## Tc00.1047053508153.994 – Cytochrome c oxidase copper chaperone, putative, Trypanosoma cruzi [Q4E5Z7]

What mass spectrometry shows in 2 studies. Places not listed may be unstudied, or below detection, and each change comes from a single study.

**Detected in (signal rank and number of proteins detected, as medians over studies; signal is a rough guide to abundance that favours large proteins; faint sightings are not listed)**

- cultured cells  #670 of 2600 (2 studies, 600 to 730)
- cultured cells (Trypanosoma cruzi with Rattus norvegicus)  #930 of 3100 (1 study)
- cultured cells  #840 of 1900 (1 study)

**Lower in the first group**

- metacyclic trypomastigotes vs epimastigotes, in Trypanosoma cruzi Sylvio X10 metacyclic trypomastigotes purified from culture vs Trypanosoma cruzi Sylvio X10 epimastigotes from axenic culture: 1.3-fold (n=4)
- amastigotes vs epimastigotes, in Trypanosoma cruzi Sylvio X10 amastigotes purified from infected H9-C2 cardiomyocyte cultures vs Trypanosoma cruzi Sylvio X10 epimastigotes from axenic culture: 1.5-fold (n=4)
- cell-derived trypomastigotes vs epimastigotes, in Trypanosoma cruzi Sylvio X10 cell culture-derived trypomastigotes from infected H9-C2 cardiomyocyte cultures vs Trypanosoma cruzi Sylvio X10 epimastigotes from axenic culture: 3.1-fold (n=4)